Title: EXPA5, Expansin-A5, Oryza sativa

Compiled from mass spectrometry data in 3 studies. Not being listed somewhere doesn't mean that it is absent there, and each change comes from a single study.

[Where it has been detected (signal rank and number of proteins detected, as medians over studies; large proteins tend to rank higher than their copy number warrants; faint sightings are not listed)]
* seed — #2500 of 6000 (1 study)
* leaf — #3000 of 6800 (2 studies, 2200 to 3800)

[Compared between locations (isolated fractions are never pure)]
* seed vs leaf [Oryza sativa]: 3.1× higher (n=3)